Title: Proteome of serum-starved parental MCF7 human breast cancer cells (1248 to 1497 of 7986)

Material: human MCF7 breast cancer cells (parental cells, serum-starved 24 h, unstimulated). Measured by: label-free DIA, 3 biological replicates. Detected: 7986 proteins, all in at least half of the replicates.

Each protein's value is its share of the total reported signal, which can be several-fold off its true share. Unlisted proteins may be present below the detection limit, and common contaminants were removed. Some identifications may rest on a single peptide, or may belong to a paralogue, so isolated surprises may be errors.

S100A4: 110 ppm; TPM2: 110 ppm; VRK1: 110 ppm; COPS8: 110 ppm; DYNC1LI1: 110 ppm; ESRP1: 110 ppm; UBL3: 110 ppm; TM9SF3: 110 ppm; MYH10: 110 ppm; EIF2AK2: 110 ppm; RTN4: 110 ppm; SNX2: 110 ppm.
SON: 110 ppm; SCRIB: 110 ppm; NCBP1: 110 ppm; DERL1: 110 ppm; PDS5B: 110 ppm; TRMT112: 110 ppm; OGFR: 110 ppm; ATP6V0D1: 110 ppm; LANCL1: 110 ppm; TTLL12: 110 ppm; FAH: 110 ppm; NDUFS8: 110 ppm.
CORO1C: 110 ppm; LIMA1: 110 ppm; UQCRFS1: 110 ppm; CIAO2B: 110 ppm; GCSH: 110 ppm; F11R: 110 ppm; EHD1: 110 ppm; PPIC: 110 ppm; COPS2: 110 ppm; TMA7B/TMA7: 110 ppm; TBRG4: 110 ppm; MTREX: 110 ppm.
CFDP1: 110 ppm; HCFC1: 110 ppm; CYB5R1: 110 ppm; NXF1: 110 ppm; UBTF: 110 ppm; ZNRD2: 110 ppm; PREB: 100 ppm; KIF14: 100 ppm; NFU1: 100 ppm; TBCD: 100 ppm; DDAH1: 100 ppm; S100A8: 100 ppm.
DCTN3: 100 ppm; MRPL19: 100 ppm; NLN: 100 ppm; MBOAT7: 100 ppm; UGGT1: 100 ppm; HPDL: 100 ppm; SCO1: 100 ppm; TIAL1: 100 ppm; RAE1: 100 ppm; PMPCA: 100 ppm; IST1: 100 ppm; RSU1: 100 ppm.
EIF2B3: 100 ppm; DYNC1LI2: 100 ppm; PFDN1: 100 ppm; SEC22B: 100 ppm; DPP9: 100 ppm; RHOA: 100 ppm; GLO1: 100 ppm; DDX47: 100 ppm; RNF114: 100 ppm; TOP2A: 100 ppm; EIF2B1: 100 ppm; KYNU: 100 ppm.
PAIP1: 100 ppm; NMT1: 100 ppm; CARHSP1: 100 ppm; MPHOSPH8: 100 ppm; SOD1: 100 ppm; NDUFB9: 100 ppm; WDR5: 100 ppm; MSI2: 100 ppm; MANF: 100 ppm; TMED7: 100 ppm; TXNDC12: 100 ppm; ATP5PB: 100 ppm.
NENF: 100 ppm; PRPF3: 100 ppm; RHOT2: 100 ppm; SEC23B: 100 ppm; NOC2L: 100 ppm; CLPB: 100 ppm; PFAS: 100 ppm; TARDBP: 99 ppm; ACTBL2: 99 ppm; MYG1: 99 ppm; HSDL2: 99 ppm; PIN4: 99 ppm.
ANP32E: 99 ppm; CNP: 99 ppm; EXOSC6: 99 ppm; RAVER1: 99 ppm; MRPL58: 99 ppm; MRPL41: 99 ppm; CCS: 99 ppm; LETM1: 98 ppm; UFD1: 98 ppm; RGPD1/RGPD2: 98 ppm; NIPSNAP1: 98 ppm; BPNT1: 98 ppm.
EIF3M: 98 ppm; MRPS28: 98 ppm; PPP1CB: 98 ppm; FAM98B: 98 ppm; MLEC: 97 ppm; PITRM1: 97 ppm; TPBG: 97 ppm; TOMM6: 97 ppm; NAPG: 97 ppm; TAX1BP3: 97 ppm; RRP1B: 97 ppm; NDUFS2: 97 ppm.
PURB: 97 ppm; CSTF1: 97 ppm; CRK: 97 ppm; NUDCD2: 97 ppm; CYFIP1: 97 ppm; GNL1: 96 ppm; CASP7: 96 ppm; PUS1: 96 ppm; HAGH: 96 ppm; TECR: 96 ppm; COPS4: 96 ppm; KIFBP: 96 ppm.
SEC16A: 96 ppm; GMFB: 96 ppm; AHCYL1: 95 ppm; MRPS2: 95 ppm; PPCS: 95 ppm; PTMA: 95 ppm; TP53I3: 95 ppm; SH3BGRL3: 95 ppm; GMPPB: 95 ppm; SNTB2: 95 ppm; EIF2D: 95 ppm; PTCD3: 94 ppm.
ARFGAP1: 94 ppm; ITPK1: 94 ppm; MRPL22: 94 ppm; MRPL13: 94 ppm; AGK: 94 ppm; LUC7L3: 94 ppm; SNX1: 94 ppm; DHTKD1: 94 ppm; MRPL50: 94 ppm; PCYT2: 94 ppm; RTN3: 93 ppm; POLR2B: 93 ppm.
DDX54: 93 ppm; LSM8: 93 ppm; USP39: 93 ppm; MRPL38: 93 ppm; MMAB: 93 ppm; NUP93: 93 ppm; CHORDC1: 93 ppm; BOLA1: 92 ppm; SLC5A6: 92 ppm; WBP11: 92 ppm; SCIN: 92 ppm; CPSF1: 92 ppm.
SCFD1: 92 ppm; RBM12: 92 ppm; SCAMP3: 92 ppm; HEXA: 92 ppm; ENY2: 92 ppm; NOL3: 92 ppm; PCDHB18P: 91 ppm; PPP1R37: 91 ppm; POLE3: 91 ppm; ATG3: 91 ppm; NDUFB4: 91 ppm; ADSS2: 91 ppm.
BID: 91 ppm; PNPO: 91 ppm; AP3D1: 91 ppm; COX5B: 91 ppm; PRPF4: 91 ppm; PDXDC1: 90 ppm; AIP: 90 ppm; NDUFA2: 90 ppm; RPA2: 90 ppm; DNAJC2: 90 ppm; PPP6R3: 90 ppm; GTF3C2: 90 ppm.
MRPS16: 90 ppm; YKT6: 90 ppm; GNAI2: 90 ppm; ALDH3A2: 90 ppm; WBP2: 90 ppm; MRPS17: 90 ppm; SF3B4: 90 ppm; PTGR1: 89 ppm; PTBP3: 89 ppm; CTNNB1: 89 ppm; SMC2: 89 ppm; PCBP3: 89 ppm.
PAFAH1B1: 89 ppm; CD81: 89 ppm; NDUFS3: 89 ppm; GALE: 89 ppm; AMPD2: 89 ppm; EBP: 89 ppm; NMD3: 89 ppm; MRPL45: 89 ppm; PYM1: 89 ppm; ARL2: 89 ppm; TARS2: 89 ppm; HTATIP2: 88 ppm.
ADSL: 88 ppm; MSH2: 88 ppm; CD2BP2: 88 ppm; PTPRF: 88 ppm; VTA1: 88 ppm; USO1: 88 ppm; NDUFA10: 88 ppm; CUL1: 88 ppm; RBBP5: 88 ppm; P4HA1: 88 ppm; XPOT: 88 ppm; CSNK1A1: 87 ppm.
ITPA: 87 ppm; SUPT6H: 87 ppm; AACS: 87 ppm; IK: 87 ppm; SRSF2: 87 ppm; NRDC: 87 ppm; CCDC6: 87 ppm; COTL1: 87 ppm; PRMT6: 87 ppm; NCSTN: 87 ppm; HMGCS1: 87 ppm; ECPAS: 87 ppm.
NDUFS5: 87 ppm; MRPS18A: 87 ppm; AP3B1: 87 ppm; TWF1: 86 ppm; CHMP5: 86 ppm; SMC4: 86 ppm; RANBP2: 86 ppm; SMC1A: 86 ppm; KPNA3: 86 ppm; PPP1CC: 86 ppm.